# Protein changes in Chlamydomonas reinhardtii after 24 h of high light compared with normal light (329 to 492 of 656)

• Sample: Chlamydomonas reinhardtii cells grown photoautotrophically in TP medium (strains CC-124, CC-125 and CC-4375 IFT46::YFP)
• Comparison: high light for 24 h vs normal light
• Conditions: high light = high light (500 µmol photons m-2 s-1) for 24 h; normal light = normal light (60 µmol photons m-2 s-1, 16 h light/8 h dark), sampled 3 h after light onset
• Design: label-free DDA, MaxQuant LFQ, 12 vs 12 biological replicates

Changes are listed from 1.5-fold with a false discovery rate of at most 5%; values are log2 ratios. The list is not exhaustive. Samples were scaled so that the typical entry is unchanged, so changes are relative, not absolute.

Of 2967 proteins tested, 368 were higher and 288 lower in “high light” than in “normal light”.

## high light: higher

| symbol | accession | description | log2 ratio | consistent replicates | q |
| --- | --- | --- | --- | --- | --- |
| CHLRE_09g401600v5 | CHLRE_09g401600v5 | DNA/RNA-binding protein Alba-like domain-containing protein | +0.9 | 12/12 | 6e-06 |
| CHLRE_12g554350v5 | CHLRE_12g554350v5 | //unknown protein// | +0.9 | 11/12 | 0.0001 |
| CHLRE_09g409500v5 | CHLRE_09g409500v5 | (1 of 1) PTHR13516 - RIBONUCLEASE P SUBUNIT P25 | +0.9 | 12/12 | 2e-09 |
| CHLRE_03g208000v5 | CHLRE_03g208000v5 | (1 of 1) KOG3416 - Predicted nucleic acid binding protein | +0.9 | 11/11 | 7e-08 |
| CHLRE_02g103100v5 | CHLRE_02g103100v5 | Short-chain dehydrogenase/reductase___(1 of 1) K11165 - dehydrogenase/reductase SDR family member 7 (DHRS7) | +0.9 | 8/8 | 2e-06 |
| CHLRE_17g744447v5 | CHLRE_17g744447v5 | (1 of 1) 3.6.3.7 - Sodium-exporting ATPase / Sodium-translocating P-type ATPase | +0.9 | 7/7 | 0.001 |
| CHLRE_02g079400v5 | CHLRE_02g079400v5 | (1 of 90) PF00076 - RNA recognition motif. (a.k.a. RRM, RBD, or RNP domain) (RRM_1) | +0.9 | 12/12 | 6e-07 |
| HEL65 | CHLRE_17g727700v5 | DEAD box ATP-dependent RNA helicase___(1 of 1) PTHR24031:SF155 - DEAD-BOX ATP-DEPENDENT RNA HELICASE 3, CHLOROPLASTIC | +0.9 | 12/12 | 1e-05 |
| CHLRE_07g340850v5 | CHLRE_07g340850v5 | Uncharacterized protein | +0.9 | 12/12 | 5e-07 |
| CHLRE_08g381800v5 | CHLRE_08g381800v5 | (1 of 2) 5.3.3.2 - Isopentenyl-diphosphate Delta-isomerase / Methylbutenylpyrophosphate isomerase | +0.9 | 10/10 | 7e-05 |
| CAM8 | CHLRE_03g150300v5 | Calmodulin-like protein___(1 of 10) K02183 - calmodulin (CALM) | +0.9 | 12/12 | 3e-09 |
| CHLRE_16g684150v5 | CHLRE_16g684150v5 | //unknown protein// | +0.9 | 12/12 | 1e-05 |
| LCI1 | CHLRE_03g162800v5 | Low-CO2-inducible membrane protein | +0.9 | 11/12 | 0.0007 |
| SIR3 | CHLRE_03g180300v5 | Sulfite reductase___(1 of 1) 1.8.1.2 - Assimilatory sulfite reductase (NADPH) / Sulfite reductase (NADPH) | +0.9 | 12/12 | 0.0002 |
| NFS1 | CHLRE_02g146250v5 | Cysteine desulfurase___(1 of 1) PTHR11601:SF34 - CYSTEINE DESULFURASE, MITOCHONDRIAL | +0.9 | 12/12 | 9e-07 |
| GRX4 | CHLRE_04g232602v5 | Glutaredoxin, CGFS type___(1 of 1) PTHR10293//PTHR10293:SF40 - GLUTAREDOXIN-RELATED PROTEIN // GLUTAREDOXIN-3 | +0.9 | 12/12 | 4e-07 |
| CHLRE_09g409200v5 | CHLRE_09g409200v5 | putative RNA-binding protein___(1 of 2) K13172 - serine/arginine repetitive matrix protein 2 (SRRM2, SRM300) | +0.9 | 2/2 | 0.007 |
| CHLRE_13g607550v5 | CHLRE_13g607550v5 | //unknown protein// | +0.9 | 6/6 | 0.0001 |
| DDI1 | CHLRE_10g447300v5 | DNA-damage inducible protein 1 homolog___(1 of 1) K11885 - DNA damage-inducible protein 1 (DDI1) | +0.9 | 12/12 | 7e-06 |
| CHLRE_01g003550v5 | CHLRE_01g003550v5 | (1 of 2) PTHR12231:SF112 - RHODANESE-LIKE DOMAIN-CONTAINING PROTEIN 14, CHLOROPLASTIC | +0.9 | 11/11 | 0.0001 |
| NAP1 | Cre03.g176833.t1.1 | Novel Actin Protein___(1 of 8) PTHR11937 - ACTIN | +0.9 | 10/11 | 0.004 |
| RSP6 | Q01657 | Flagellar radial spoke protein 6 | +0.9 | 10/11 | 0.0004 |
| DII4 | P53498 | Actin | +0.9 | 12/12 | 6e-13 |
| CHLRE_03g191900v5 | CHLRE_03g191900v5 | (1 of 1) K11840 - ubiquitin carboxyl-terminal hydrolase 9/24 | +0.9 | 9/9 | 2e-07 |
| PRMT5 | CHLRE_03g176550v5 | Protein-/Histone-arginine N-methyltransferase___(1 of 1) K02516 - protein arginine N-methyltransferase 5 (PRMT5, HSL7) | +0.9 | 12/12 | 1e-07 |
| SSS1 | CHLRE_04g215150v5 |  | +0.9 | 9/9 | 0.0001 |
| TXC1 | CHLRE_11g477850v5 | Transcriptional coactivator-like protein___(1 of 1) K15979 - staphylococcal nuclease domain-containing protein 1 (SND1) | +0.9 | 12/12 | 1e-09 |
| CHLRE_09g404400v5 | CHLRE_09g404400v5 | Sin3 complex component___(1 of 1) K14324 - histone deacetylase complex subunit SAP18 (SAP18) | +0.8 | 6/6 | 0.003 |
| PPP16 | CHLRE_03g201400v5 | Phosphoprotein phosphatase 2C-related___(1 of 14) KOG0698 - Serine/threonine protein phosphatase | +0.8 | 12/12 | 3e-08 |
| CHLRE_04g214503v5 | CHLRE_04g214503v5 | (1 of 1) K02951 - small subunit ribosomal protein S12e (RP-S12e, RPS12) | +0.8 | 12/12 | 1e-05 |
| CHLRE_10g439600v5 | CHLRE_10g439600v5 | (1 of 1) PTHR11649:SF62 - PROTEIN SEY1 HOMOLOG | +0.8 | 10/10 | 0.0002 |
| GME | CHLRE_01g019250v5 | GDP-D-mannose 3,5-epimerase___(1 of 1) 5.1.3.18 - GDP-mannose 3,5-epimerase | +0.8 | 12/12 | 2e-11 |
| KLP1 | CHLRE_02g073750v5 | Kinesin motor protein___(1 of 3) K10397 - kinesin family member 6/9 (KIF6_9) | +0.8 | 12/12 | 0.0004 |
| NCR2 | CHLRE_01g039350v5 | Cytochrome P450 reductase, possibly CYP505 family___(1 of 2) 1.6.2.4 - NADPH--hemoprotein reductase / TPNH-cytochrome c reductase | +0.8 | 9/9 | 4e-06 |
| URK2 | CHLRE_13g590300v5 | Uridine kinase___(1 of 1) PTHR10285//PTHR10285:SF76 - URIDINE KINASE // URIDINE KINASE | +0.8 | 10/10 | 6e-05 |
| ERJ1 | CHLRE_07g320150v5 | DnaJ-like protein, ER-targeted___(1 of 1) K09517 - DnaJ homolog subfamily B member 11 (DNAJB11) | +0.8 | 7/7 | 1e-05 |
| CHLRE_04g217955v5 | CHLRE_04g217955v5 | Putative phosphoserine phosphatase___(1 of 2) K01079 - phosphoserine phosphatase (serB, PSPH) | +0.8 | 6/6 | 5e-05 |
| CHLRE_13g562150v5 | CHLRE_13g562150v5 | (1 of 1) PTHR23305:SF12 - GTP-BINDING PROTEIN-RELATED | +0.8 | 12/12 | 8e-12 |
| CHLRE_03g162550v5 | CHLRE_03g162550v5 | Nucleoside phosphorylase domain-containing protein | +0.8 | 10/10 | 7e-07 |
| CHLRE_06g267500v5 | CHLRE_06g267500v5 | (1 of 1) K02735 - 20S proteasome subunit beta 3 (PSMB3) | +0.8 | 9/9 | 7e-06 |
| MCP28 | CHLRE_15g641200v5 | Mitochondrial substrate carrier protein___(1 of 3) K15103 - solute carrier family 25 (mitochondrial uncoupling protein), member 8/9 (UCP2_3, SLC25A8_9) | +0.8 | 8/8 | 0.01 |
| STA2 | CHLRE_17g721500v5 | Granule-bound starch synthase I___(1 of 2) 2.4.1.242 - NDP-glucose--starch glucosyltransferase / Waxy protein | +0.8 | 12/12 | 2e-05 |
| COPB2 | CHLRE_02g118500v5 | Beta subunit of COP-I complex___(1 of 1) K17302 - coatomer, subunit beta (COPB2, SEC27) | +0.8 | 12/12 | 2e-11 |
| CHLRE_17g734900v5 | CHLRE_17g734900v5 | (1 of 1) 3.4.17.19 - Carboxypeptidase Taq / Carboxypeptidase 1 | +0.8 | 12/12 | 6e-09 |
| CHLRE_11g467717v5 | CHLRE_11g467717v5 | (1 of 2) 3.5.1.3 - Omega-amidase | +0.8 | 12/12 | 2e-08 |
| CHLRE_09g417200v5 | CHLRE_09g417200v5 | (1 of 1) K15030 - translation initiation factor 3 subunit M (EIF3M) | +0.8 | 12/12 | 2e-10 |
| CHC1 | CHLRE_02g101400v5 | Clathrin Heavy Chain___(1 of 1) K04646 - clathrin heavy chain (CLTC) | +0.8 | 12/12 | 7e-13 |
| CHLRE_03g206450v5 | CHLRE_03g206450v5 | //unknown protein// | +0.8 | 4/4 | 0.003 |
| CHLRE_05g232600v5 | CHLRE_05g232600v5 | (1 of 37) 3.4.24.38 - Gametolysin / Lysin | +0.8 | 12/12 | 0.0004 |
| CHLRE_06g263250v5 | CHLRE_06g263250v5 | //unknown protein// | +0.8 | 12/12 | 5e-09 |
| MIA40 | CHLRE_12g513150v5 | mitochondrial intermembrane space protein involved in protein import.___(1 of 1) K17046 - protein DEK (DEK) | +0.8 | 12/12 | 3e-05 |
| PHC15 | CHLRE_09g396100v5 | Pherophorin-chlamydomonas homolog 15___(1 of 70) PF12499 - Pherophorin (DUF3707) | +0.8 | 11/12 | 2e-05 |
| COA4 | CHLRE_10g423450v5 | CoA biosynthesis protein___(1 of 1) 4.1.1.36 - Phosphopantothenoylcysteine decarboxylase / N-((R)-4-phosphopantothenoyl)-L-cysteine carboxy-lyase | +0.8 | 7/7 | 8e-05 |
| NUOA8 | CHLRE_07g333900v5 | ubiquinol-cytochrome c oxidoreductase chaperone___(1 of 1) K03952 - NADH dehydrogenase (ubiquinone) 1 alpha subcomplex subunit 8 (NDUFA8) | +0.8 | 6/6 | 6e-05 |
| ARL5 | CHLRE_02g102000v5 | ARF-like GTPase___(1 of 1) K07950 - ADP-ribosylation factor-like protein 5B (ARL5B) | +0.8 | 6/6 | 0.0003 |
| CHLRE_01g028850v5 | CHLRE_01g028850v5 | (1 of 10) KOG1530 - Rhodanese-related sulfurtransferase | +0.8 | 12/12 | 0.0003 |
| CHLRE_13g588700v5 | CHLRE_13g588700v5 | //unknown protein// | +0.8 | 10/11 | 0.005 |
| FAP41 | CHLRE_10g452250v5 | Flagellar Associated Protein 41 | +0.8 | 11/12 | 0.04 |
| CHLRE_02g144500v5 | CHLRE_02g144500v5 | (1 of 5) PTHR10288 - KH DOMAIN CONTAINING RNA BINDING PROTEIN | +0.8 | 8/8 | 0.0009 |
| SEC23A | CHLRE_03g180850v5 | COP-II coat subunit___(1 of 1) K14006 - protein transport protein SEC23 (SEC23) | +0.8 | 12/12 | 3e-08 |
| CHLRE_12g549852v5 | CHLRE_12g549852v5 | (1 of 2) KOG1611 - Predicted short chain-type dehydrogenase | +0.8 | 12/12 | 4e-07 |
| CHLRE_02g097250v5 | CHLRE_02g097250v5 | transportin-3 family protein___(1 of 1) K15436 - transportin-3 (TRPO3, MTR10) | +0.8 | 11/11 | 0.0001 |
| CP12 | CHLRE_08g380250v5 | Small protein associating with GAPDH and PRK___(1 of 2) PF02672 - CP12 domain (CP12) | +0.8 | 12/12 | 4e-05 |
| HAD3 | CHLRE_09g396500v5 | Halo-acid dehalogenase-like hydrolase | +0.8 | 11/11 | 1e-05 |
| AXT2 | CHLRE_07g332500v5 | Arabinose chain extension enzyme for HRGP 2___(1 of 3) PTHR10994//PTHR10994:SF69 - RETICULON // PROLINE-RICH PROTEIN 18 | +0.8 | 12/12 | 0.0002 |
| CHLRE_03g204300v5 | CHLRE_03g204300v5 | (1 of 546) 2.7.11.1 - Non-specific serine/threonine protein kinase / Threonine-specific protein kinase | +0.8 | 4/4 | 0.006 |
| CHLRE_10g421850v5 | CHLRE_10g421850v5 | AD domain-containing protein | +0.8 | 12/12 | 3e-07 |
| SEC13 | CHLRE_17g715750v5 | COP-II coat subunit___(1 of 1) K14004 - protein transport protein SEC13 (SEC13) | +0.8 | 12/12 | 2e-08 |
| ASP2 | CHLRE_01g051950v5 | Pepsin-type aspartyl protease___(1 of 2) 3.4.23.12 - Nepenthesin / Nepenthes aspartic proteinase | +0.8 | 11/11 | 0.009 |
| OPR35 | CHLRE_08g381450v5 | OctotricoPeptide Repeat Protein___(1 of 85) PTHR21228 - FAST LEU-RICH DOMAIN-CONTAINING | +0.8 | 11/11 | 2e-05 |
| CHLRE_13g586200v5 | CHLRE_13g586200v5 | Uncharacterized protein | +0.8 | 7/7 | 5e-06 |
| RPN11 | CHLRE_01g011500v5 | 26S proteasome regulatory subunit___(1 of 1) K03030 - 26S proteasome regulatory subunit N11 (PSMD14, RPN11, POH1) | +0.8 | 12/12 | 7e-09 |
| CHLRE_09g386113v5 | CHLRE_09g386113v5 | (1 of 2) K01408 - insulysin (IDE, ide) | +0.8 | 10/10 | 2e-05 |
| SOUL2 | CHLRE_13g566850v5 | SOUL heme-binding protein___(1 of 9) PTHR11220 - HEME-BINDING PROTEIN-RELATED | +0.8 | 8/9 | 0.05 |
| POA5 | CHLRE_17g724350v5 | 20S proteasome alpha subunit E___(1 of 1) K02729 - 20S proteasome subunit alpha 5 (PSMA5) | +0.8 | 12/12 | 2e-08 |
| HSP90B | Cre02.g080650.t1.2 | Heat shock protein 90B___(1 of 1) PTHR11528:SF45 - ENDOPLASMIN HOMOLOG | +0.8 | 12/12 | 4e-09 |
| CYP51G1 | CHLRE_02g092350v5 | Cytochrome P450, CYP51 superfamily___(1 of 1) 1.14.13.70 - Sterol 14-alpha-demethylase / Obtusufoliol 14-demethylase | +0.8 | 12/12 | 0.0001 |
| CHLRE_08g383650v5 | CHLRE_08g383650v5 | (1 of 1) K14304 - nuclear pore complex protein Nup85 (NUP85) | +0.7 | 11/12 | 4e-06 |
| UBC21 | CHLRE_12g510300v5 | E2 Ubiquitin conjugating enzyme___(1 of 1) PF00179//PF10408 - Ubiquitin-conjugating enzyme (UQ_con) // Ubiquitin elongating factor core (Ufd2P_core) | +0.7 | 11/11 | 0.0001 |
| CHLRE_26g756797v5 | CHLRE_26g756797v5 | (1 of 1) K02732 - 20S proteasome subunit beta 6 (PSMB1) | +0.7 | 12/12 | 9e-09 |
| ATPVA3 | CHLRE_04g220350v5 | Vacuolar ATP synthase subunit A___(1 of 3) K02154 - V-type H+-transporting ATPase subunit a (ATPeV0A, ATP6N) | +0.7 | 12/12 | 1e-07 |
| AMA3 | CHLRE_08g384750v5 | Alpha-amylase___(1 of 3) K01176 - alpha-amylase (E3.2.1.1, amyA, malS) | +0.7 | 12/12 | 9e-06 |

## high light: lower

| gene | protein id | name | log2 ratio | consistent replicates | q |
| --- | --- | --- | --- | --- | --- |
| AST4 | CHLRE_06g257950v5 | aspartate aminotransferase___(1 of 1) K14455 - aspartate aminotransferase, mitochondrial (GOT2) | -0.8 | 7/7 | 0.008 |
| CGLD9 | CHLRE_13g569250v5 | Conserved in the Green Lineage and Diatoms___(1 of 1) PF11255 - Protein of unknown function (DUF3054) (DUF3054) | -0.8 | 3/3 | 0.02 |
| CHLRE_10g423400v5 | CHLRE_10g423400v5 | (1 of 2) 1.3.1.89 - tRNA-dihydrouridine(47) synthase (NAD(P)(+)) / tRNA-dihydrouridine synthase 3 | -0.8 | 5/5 | 0.0003 |
| CHLRE_03g163700v5 | CHLRE_03g163700v5 | //unknown protein// | -0.8 | 8/8 | 3e-06 |
| CYN28 | CHLRE_12g561000v5 | Peptidyl-prolyl cis-trans isomerase, cyclophilin-type___(1 of 1) PTHR11071//PTHR11071:SF286 - PEPTIDYL-PROLYL CIS-TRANS ISOMERASE // SUBFAMILY NOT NAMED | -0.8 | 9/9 | 8e-09 |
| PSAG | P14224 | Photosystem I reaction center subunit V, chloroplastic | -0.8 | 12/12 | 2e-06 |
| CHLRE_16g687182v5 | CHLRE_16g687182v5 | //unknown protein// | -0.8 | 12/12 | 5e-07 |
| CHLRE_11g482483v5 | CHLRE_11g482483v5 | (1 of 1) K12599 - antiviral helicase SKI2 (SKI2, SKIV2L) | -0.8 | 4/4 | 0.001 |
| PSBQ | P12852 | Oxygen-evolving enhancer protein 3, chloroplastic | -0.8 | 12/12 | 7e-08 |
| CHLRE_02g076300v5 | CHLRE_02g076300v5 | Uroporphyrinogen decarboxylase | -0.8 | 6/6 | 0.0002 |
| CHLRE_14g628100v5 | CHLRE_14g628100v5 | Putative hnRNP splicing factor___(1 of 3) K14947 - epithelial splicing regulatory protein 1/2 (ESRP1_2) | -0.8 | 11/11 | 2e-05 |
| CHLI2 | CHLRE_12g510800v5 | Magnesium chelatase subunit I, isoform 2___(1 of 2) PTHR32039//PTHR32039:SF9 - FAMILY NOT NAMED // MAGNESIUM-CHELATASE SUBUNIT CHLI-2, CHLOROPLASTIC | -0.8 | 12/12 | 2e-05 |
| CHLRE_16g683793v5 | CHLRE_16g683793v5 | (1 of 1) K14843 - pescadillo (PES1, NOP7) | -0.8 | 11/11 | 3e-05 |
| CHLRE_12g487700v5 | CHLRE_12g487700v5 | (1 of 546) 2.7.11.1 - Non-specific serine/threonine protein kinase / Threonine-specific protein kinase | -0.8 | 10/12 | 0.0008 |
| CHLRE_09g386550v5 | CHLRE_09g386550v5 | (1 of 1) K12492 - ADP-ribosylation factor GTPase-activating protein 1 (ARFGAP1) | -0.8 | 6/6 | 0.0003 |
| ALS1 | CHLRE_09g386758v5 | Acetolactate synthase, large subunit___(1 of 1) K01652 - acetolactate synthase I/II/III large subunit (E2.2.1.6L, ilvB, ilvG, ilvI) | -0.8 | 12/12 | 3e-09 |
| GGH2 | CHLRE_06g275050v5 | Gamma-glutamyl hydrolase___(1 of 2) 3.4.19.9 - Gamma-glutamyl hydrolase / Pteroyl-poly-alpha-glutamate hydrolase | -0.8 | 6/6 | 0.004 |
| CHLRE_01g027550v5 | CHLRE_01g027550v5 | (1 of 3) PTHR24291//PTHR24291:SF54 - FAMILY NOT NAMED // PROTEIN LUTEIN DEFICIENT 5, CHLOROPLASTIC | -0.8 | 10/10 | 1e-05 |
| NRX4 | CHLRE_16g647534v5 | Nucleoredoxin___(1 of 3) K17609 - nucleoredoxin | -0.8 | 3/3 | 0.006 |
| CHLRE_12g510000v5 | CHLRE_12g510000v5 | (1 of 2) PF05542 - Protein of unknown function (DUF760) (DUF760) | -0.8 | 3/3 | 0.002 |
| CHLRE_12g541600v5 | CHLRE_12g541600v5 | //unknown protein// | -0.8 | 10/10 | 3e-06 |
| CHLRE_17g744997v5 | CHLRE_17g744997v5 | Uncharacterized protein | -0.8 | 9/9 | 1e-05 |
| SUFB | CHLRE_15g643600v5 | Iron-sulfur cluster assembly protein___(1 of 1) PTHR30508:SF1 - UPF0051 PROTEIN ABCI8, CHLOROPLASTIC-RELATED | -0.8 | 9/11 | 0.002 |
| NDA2 | CHLRE_19g750547v5 | thylakoid NADH dehydrogenase___(1 of 3) K17871 - NADH:ubiquinone reductase (non-electrogenic) (ndh1) | -0.8 | 12/12 | 9e-09 |
| ATPVF | CHLRE_10g446550v5 | Vacuolar ATP synthase subunit F___(1 of 1) K02151 - V-type H+-transporting ATPase subunit F (ATPeV1F, ATP6S14) | -0.7 | 11/12 | 0.0003 |
| CHLRE_02g117050v5 | CHLRE_02g117050v5 | Protein tyrosine kinase___(1 of 26) KOG1187 - Serine/threonine protein kinase | -0.7 | 9/9 | 2e-05 |
| MAP1A | CHLRE_06g279750v5 | Methionine aminopeptidase___(1 of 1) PTHR10804:SF13 - METHIONINE AMINOPEPTIDASE 1 | -0.7 | 11/11 | 7e-08 |
| EIF2X | CHLRE_08g375900v5 | Eukaryotic translation initiation factor 2 subunit 1, eIF2-alpha subunit___(1 of 1) K15026 - translation initiation factor 2A (EIF2A) | -0.7 | 12/12 | 1e-08 |
| HID1 | CHLRE_14g630859v5 | 3-hydroxyisobutyrate dehydrogenase___(1 of 1) 1.1.1.31 - 3-hydroxyisobutyrate dehydrogenase | -0.7 | 11/11 | 0.0003 |
| SHMT3 | CHLRE_09g411900v5 | Serine hydroxymethyltransferase___(1 of 3) 2.1.2.1 - Glycine hydroxymethyltransferase / Threonine aldolase | -0.7 | 12/12 | 1e-09 |
| COP5 | CHLRE_02g074150v5 | //unknown protein// | -0.7 | 6/6 | 0.005 |
| PSAE | P12352 | Photosystem I reaction center subunit IV, chloroplastic | -0.7 | 12/12 | 3e-06 |
| CHLRE_12g549350v5 | CHLRE_12g549350v5 | //unknown protein// | -0.7 | 12/12 | 1e-06 |
| CHLRE_08g361850v5 | CHLRE_08g361850v5 | (1 of 1) PF05981 - CreA protein (CreA) | -0.7 | 12/12 | 3e-05 |
| PHB2 | CHLRE_12g519350v5 | Prohibitin___(1 of 1) K17080 - prohibitin 1 (PHB1) | -0.7 | 12/12 | 1e-07 |
| LHCBM5 | Cre03.g156900.t1.2 | Light-harvesting Chlorophyll a/b binding protein of LHCII___(1 of 6) K08912 - light-harvesting complex II chlorophyll a/b binding protein 1 (LHCB1) | -0.7 | 12/12 | 9e-05 |
| LHCA8 | Cre06.g272650.t1.2 | Light-harvesting protein of photosystem I___(1 of 3) K08911 - light-harvesting complex I chlorophyll a/b binding protein 5 (LHCA5) | -0.7 | 12/12 | 5e-08 |
| IGS1 | CHLRE_13g575800v5 | Indole-3-glycerol-phosphate synthase___(1 of 1) PTHR22854:SF2 - TRYPTOPHAN BIOSYNTHESIS PROTEIN TRPCF | -0.7 | 4/4 | 0.009 |
| CHLRE_14g629550v5 | CHLRE_14g629550v5 | (1 of 1) K06963 - tRNA acetyltransferase TAN1 (TAN1, THUMPD1) | -0.7 | 8/8 | 0.0003 |
| CHLRE_05g246950v5 | CHLRE_05g246950v5 | //unknown protein// | -0.7 | 5/5 | 0.01 |
| CHLRE_17g745097v5 | CHLRE_17g745097v5 | FAS1 domain-containing protein | -0.7 | 2/2 | 0.003 |
| GLYK1 | CHLRE_12g542300v5 | Glycerate kinase___(1 of 1) 2.7.1.31 - Glycerate 3-kinase | -0.7 | 12/12 | 6e-05 |
| CHLRE_02g095146v5 | CHLRE_02g095146v5 | //unknown protein// | -0.7 | 12/12 | 7e-08 |
| ATP15 | CHLRE_10g420700v5 | Mitochondrial F1F0 ATP synthase epsilon subunit___(1 of 1) K02135 - F-type H+-transporting ATPase subunit epsilon (ATPeF1E, ATP5E, ATP15) | -0.7 | 11/12 | 7e-05 |
| SDH4 | CHLRE_01g020305v5 | Succinate dehydrogenase subunit D___(1 of 1) K00237 - succinate dehydrogenase (ubiquinone) membrane anchor subunit (SDHD, SDH4) | -0.7 | 4/5 | 0.05 |
| MIN1 | Cre12.g490700.t1.2 | Mini-eyespot protein___(1 of 32) PF00168 - C2 domain (C2) | -0.7 | 7/7 | 0.0001 |
| CHLRE_06g279400v5 | CHLRE_06g279400v5 | Serine carboxypeptidase___(1 of 3) K09645 - vitellogenic carboxypeptidase-like protein | -0.7 | 12/12 | 7e-08 |
| CHLRE_07g349200v5 | CHLRE_07g349200v5 | //unknown protein// | -0.7 | 9/10 | 0.01 |
| STT7 | Q84V18 | Serine/threonine-protein kinase stt7, chloroplastic | -0.7 | 12/12 | 1e-06 |
| PUF4 | CHLRE_16g649600v5 | Puf protein___(1 of 1) K14790 - nucleolar protein 9 (NOP9) | -0.7 | 7/7 | 0.002 |
| CGLD25 | CHLRE_05g234750v5 | Conserved in the Green Lineage and Diatoms | -0.7 | 7/7 | 0.004 |
| NOP10 | CHLRE_05g237700v5 | Nucleolar protein, Structural Component of H/ACA snoRNPs___(1 of 1) K11130 - H/ACA ribonucleoprotein complex subunit 3 (NOP10, NOLA3) | -0.7 | 10/10 | 0.0004 |
| CHLRE_05g233300v5 | CHLRE_05g233300v5 | (1 of 1) 2.1.1.98 - Diphthine synthase | -0.7 | 6/6 | 0.01 |
| BIO2 | CHLRE_06g261150v5 | Biotin synthase___(1 of 1) K01012 - biotin synthase (bioB) | -0.7 | 8/8 | 0.0002 |
| CHLRE_17g700750v5 | CHLRE_17g700750v5 | GPR1/FUN34/YaaH family membrane protein___(1 of 5) PTHR30178 - INNER MEMBRANE PROTEIN YAAH | -0.7 | 8/8 | 0.03 |
| CGL27 | CHLRE_13g579550v5 | Conserved in the Green Lineage | -0.7 | 10/10 | 4e-06 |
| CHLRE_14g611517v5 | CHLRE_14g611517v5 | (1 of 3) K07393 - putative glutathione S-transferase (ECM4) | -0.7 | 5/5 | 0.0001 |
| GWD2 | CHLRE_07g332300v5 | alpha-glucan water dikinase___(1 of 5) 2.7.9.4 - Alpha-glucan, water dikinase / Starch-related R1 protein | -0.7 | 11/11 | 0.0002 |
| CHLRE_10g437950v5 | CHLRE_10g437950v5 | (1 of 1) 3.2.1.114 - Mannosyl-oligosaccharide 1,3-1,6-alpha-mannosidase / Mannosidase II | -0.7 | 12/12 | 1e-05 |
| TEF13 | CHLRE_12g550702v5 | Cyanobacterial aminoacyl-tRNA synthetase CAAD domain-containing protein | -0.7 | 7/7 | 0.04 |
| SNE16 | CHLRE_13g569350v5 | NAD dependent epimerase/dehydratase___(1 of 1) PTHR10366//PTHR10366:SF267 - NAD DEPENDENT EPIMERASE/DEHYDRATASE // PROTEIN F13D11.4 | -0.7 | 10/11 | 0.0003 |
| FAP174 | CHLRE_02g105950v5 | Flagellar Associated Protein 174___(1 of 1) PTHR13168//PTHR13168:SF0 - ASSOCIATE OF C-MYC AMY-1 // C-MYC-BINDING PROTEIN | -0.7 | 9/9 | 1e-05 |
| CHLRE_03g186000v5 | CHLRE_03g186000v5 | (1 of 1) PF08670 - MEKHLA domain (MEKHLA) | -0.7 | 12/12 | 2e-06 |
| CHLRE_07g351750v5 | CHLRE_07g351750v5 | (1 of 1) K14823 - rRNA-processing protein EBP2 (EBP2, EBNA1BP2) | -0.7 | 8/8 | 0.0004 |
| CHLRE_10g428750v5 | CHLRE_10g428750v5 | (1 of 1) K14792 - rRNA biogenesis protein RRP5 (RRP5, PDCD11) | -0.7 | 12/12 | 0.0005 |
| DIC1 | CHLRE_12g536550v5 | Flagellar outer dynein arm intermediate chain 1___(1 of 1) K10409 - dynein intermediate chain 1, axonemal (DNAI1) | -0.7 | 10/10 | 0.0006 |
| CHLRE_03g171100v5 | CHLRE_03g171100v5 | //unknown protein// | -0.7 | 12/12 | 9e-06 |
| TIM9 | CHLRE_01g033400v5 | Mitochondrial inner membrane translocase subunit___(1 of 1) K17777 - mitochondrial import inner membrane translocase subunit TIM9 (TIM9) | -0.7 | 11/11 | 0.0003 |
| CHLRE_17g732250v5 | CHLRE_17g732250v5 | //unknown protein// | -0.7 | 9/9 | 0.0002 |
| YGG3 | CHLRE_16g684300v5 | Conserved expressed protein with YGGT domain___(1 of 4) PF02325 - YGGT family (YGGT) | -0.7 | 7/7 | 0.02 |
| DXS1 | Cre07.g356350.t1.1 | 1-deoxy-D-xylulose 5-phosphate synthase, chloroplast precursor___(1 of 1) 2.2.1.7 - 1-deoxy-D-xylulose-5-phosphate synthase / DXP-synthase | -0.7 | 12/12 | 1e-05 |
| PRX6 | CHLRE_10g422300v5 | Peroxiredoxin Q___(1 of 2) K03564 - peroxiredoxin Q/BCP (BCP, PRXQ, DOT5) | -0.7 | 9/11 | 0.04 |
| ATP3 | CHLRE_15g635850v5 | Mitochondrial F1F0 ATP synthase, gamma subunit___(1 of 1) K02136 - F-type H+-transporting ATPase subunit gamma (ATPeF1G, ATP5C1, ATP3) | -0.7 | 12/12 | 3e-10 |
| SSS2 | CHLRE_03g185250v5 | soluble starch synthase II___(1 of 5) K00703 - starch synthase (E2.4.1.21, glgA) | -0.7 | 8/9 | 0.05 |
| LHCB5 | Cre16.g673650.t1.1 |  | -0.7 | 12/12 | 5e-06 |
| HPT2 | CHLRE_16g688850v5 | Hexose/glycerol-3-phosphate transporter___(1 of 2) PTHR11662//PTHR11662:SF272 - SODIUM-DEPENDENT PHOSPHATE TRANSPORTERS // SUBFAMILY NOT NAMED | -0.7 | 7/8 | 0.02 |
| CHLRE_02g084000v5 | CHLRE_02g084000v5 | //unknown protein// | -0.7 | 11/11 | 9e-06 |
| NOP52 | CHLRE_01g019200v5 | RRP1-like protein___(1 of 1) K14849 - ribosomal RNA-processing protein 1 (RRP1) | -0.7 | 4/4 | 0.008 |
| psbD | P06007 | Photosystem II D2 protein | -0.7 | 12/12 | 4e-06 |
| CHLRE_09g406600v5 | CHLRE_09g406600v5 | //unknown protein// | -0.7 | 12/12 | 2e-06 |
| PTOX2 | CHLRE_03g172500v5 | Plastid terminal oxidase___(1 of 2) K17893 - ubiquinol oxidase (AOX1, AOX2) | -0.7 | 10/11 | 0.0005 |
| CHLRE_02g108250v5 | CHLRE_02g108250v5 | Selenoprotein O | -0.7 | 2/2 | 0.02 |